Small-molecule profile of serum from young sedentary male C57BL/6 mice (GC-TOF MS)

Serum was collected from young male C57BL/6 mice kept sedentary as controls in a study comparing four weeks of high-intensity interval training and moderate continuous training in young and old animals. Serum extracts were derivatized and analysed by gas chromatography with time-of-flight mass spectrometry, which detects small polar metabolites and free fatty acids.

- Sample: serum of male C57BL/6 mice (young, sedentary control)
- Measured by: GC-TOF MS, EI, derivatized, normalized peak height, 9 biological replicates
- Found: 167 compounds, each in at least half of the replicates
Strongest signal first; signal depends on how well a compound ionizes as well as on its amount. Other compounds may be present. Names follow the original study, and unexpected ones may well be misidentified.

1. Lactic acid
2. Stearic acid
3. Leucine
4. Glycerol
5. Glucose
6. Alanine
7. Pyroglutamic acid
8. Cholesterol
9. Phosphate
10. Valine
11. Tryptophan
12. Isoleucine
13. Serine
14. Tyrosine
15. Citric acid
16. Creatinine
17. Lysine
18. Glycine
19. Glutamine
20. Ornithine
21. Palmitic acid
22. Proline
23. myo-Inositol
24. Phenylalanine
25. Mannose
26. 1,5-Anhydroglucitol
27. Threonine
28. 3-Hydroxybutyric acid
29. Methionine
30. Methylmalonic acid
31. Ethanolamine
32. Glutamic acid
33. Taurine
34. Arabinose
35. Ribose
36. Histidine
37. Glycolic acid
38. Benzoic acid
39. Threonic acid
40. Citrulline
41. 5-Methoxytryptamine
42. Methionine sulfoxide
43. Linoleic acid
44. Malic acid
45. Glyceric acid
46. Oleic acid
47. Succinic acid
48. Uric acid
49. Aspartic acid
50. Arachidonic acid
51. Glycerol 3-phosphate
52. Aminomalonic acid
53. 2-Ketoisocaproic acid
54. Hydrocinnamic acid
55. Linolenic acid
56. Sorbitol
57. Arabitol
58. Pyrophosphate
59. Lyxose
60. 2-Oxoglutaric acid
61. Hydroxyproline
62. Cystine
63. Heptadecanoic acid
64. Lyxitol
65. Hydroxycarbamic acid
66. 2-Aminobutyric acid
67. Indole-3-propionic acid
68. Fumaric acid
69. Galacturonic acid
70. Fucose
71. Tagatose
72. Arachidic acid
73. Allantoic acid
74. Asparagine
75. Hexitol
76. Fructose
77. Cysteine
78. Indole-3-lactic acid
79. Glycerol 3-galactoside
80. Myristic acid
81. Glucose 1-phosphate
82. Hexuronic acid
83. Pseudouridine
84. Isocitric acid
85. 2-Oxobutanoic acid
86. Urea
87. Uracil
88. Oxalic acid
89. Isothreonic acid
90. 6-Phosphogluconic acid
91. alpha-Tocopherol
92. Palmitoleic acid
93. Behenic acid
94. Thymidine
95. 2-Aminoadipic acid
96. beta-Sitosterol
97. Maltose
98. Adipic acid
99. 2,5-Dihydroxypyrazine
100. 4-Aminobutyric acid
101. MG 18:1
102. Putrescine
103. Indoxyl sulfate
104. Ribitol
105. Inositol 4-phosphate
106. Indole-3-acetic acid
107. 3,6-Anhydrogalactose
108. Pipecolic acid
109. Pinitol
110. 2-Hydroxyglutaric acid
111. Xylitol
112. Phenylethylamine
113. 2-Deoxytetronic acid
114. Docosahexaenoic acid
115. Isoribose
116. N-Acetyltryptophan
117. Phosphoethanolamine
118. beta-Alanine
119. Pantothenic acid
120. MG 18:0
121. Thymine
122. Levoglucosan
123. Ribonic acid
124. Deoxypentitol
125. Xylonic acid
126. Dihydrocholesterol
127. MG 16:0
128. 2,3-Dihydroxybutanoic acid
129. Xylonolactone
130. Cellobiose
131. Uridine
132. Aconitic acid
133. 4-Hydroxybutyric acid
134. 5-Aminovaleric acid
135. Glycerol 2-phosphate
136. Sucrose
137. Glutaric acid
138. UDP-glucuronic acid
139. Galactonic acid
140. Erythronic acid
141. N-Acetylmannosamine
142. Fructose 6-phosphate
143. 3-Phosphoglyceric acid
144. N-Acetylhexosamine
145. Lactose
146. Gluconic acid
147. Glutathione
148. Gondoic acid
149. Glucose 6-phosphate
150. UDP-N-acetylglucosamine
151. Fructose 1-phosphate
152. Hexose 6-phosphate
153. N-Acetylglutamic acid
154. Isomaltose
155. Lactitol
156. Galactose 6-phosphate
157. Nicotinamide
158. Xanthosine
159. IMP
160. Hypoxanthine
161. Adenosine
162. Maltotriose
163. Inosine
164. AMP
165. Cholestenone
166. Maltotriitol
167. Xanthine

Lactic acid and glucose rank high, alongside branched-chain and other free amino acids, creatinine, citric acid and the ketone body 3-hydroxybutyric acid, a typical circulating profile. Intracellular metabolites such as sugar phosphates, AMP and IMP fall near the bottom, consistent with a cell-free fluid.